== Fatty acids and organic acids in human umbilical cord blood plasma (reversed-phase, negative ion mode) ==

Umbilical cord blood was collected in EDTA at delivery from newborns in a cohort at elevated familial risk of autism spectrum disorder. The plasma was deproteinized with acetonitrile and analyzed by high-resolution mass spectrometry. The project seeks metabolic markers of prenatal drug, food and microbial exposures.

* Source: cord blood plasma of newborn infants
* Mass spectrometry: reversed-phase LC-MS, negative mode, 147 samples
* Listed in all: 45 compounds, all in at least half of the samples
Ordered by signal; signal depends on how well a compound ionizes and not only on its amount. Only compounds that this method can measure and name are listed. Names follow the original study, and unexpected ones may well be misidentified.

Palmitic acid; Linoleic acid; Glutamine; Hypoxanthine; Stearic acid; Docosahexaenoic acid; Palmitoleic acid; Pyroglutamic acid; Myristic acid; Glyceric acid; Histidine; gamma-Linolenic acid; Hippuric acid; Serine; IDP: detected in 146 of 147; Gluconic acid; Heptadecanoic acid; cis-4-Hydroxy-D-proline; Ribose.
Indoleacetaldehyde; N-Acetylaspartic acid; Cystine: detected in 146 of 147; 3-(2-Hydroxyphenyl)propanoic acid; Phosphoethanolamine: detected in 145 of 147; Biliverdin; Aminoadipic acid; Citrulline: detected in 141 of 147; 2-Oxoglutaric acid; Homogentisic acid: detected in 144 of 147; Acetylglycine; Glycocholic acid: detected in 144 of 147; Mevalonic acid: detected in 119 of 147; Gulonolactone: detected in 145 of 147; Hydroxykynurenine: detected in 77 of 147; 4-Acetamidobutanoic acid; Uracil: detected in 113 of 147; Ribose 5-phosphate: detected in 87 of 147; Adenosine 3',5'-diphosphate: detected in 144 of 147.
Glucose 6-phosphate: detected in 116 of 147; Heptanoic acid; Fucose: detected in 146 of 147; ATP: detected in 116 of 147; 3-Phosphoglyceric acid: detected in 130 of 147; Hydroxypyruvic acid: detected in 146 of 147; Arachidic acid: detected in 119 of 147.

Palmitic and linoleic acid lead the list, and stearic, palmitoleic and myristic acid also rank highly. Docosahexaenoic acid also ranks highly, consistent with its active transfer across the placenta to support fetal brain development. Intracellular metabolites such as ATP, glucose 6-phosphate and ribose 5-phosphate appear at low levels, which may reflect some release from blood cells during handling.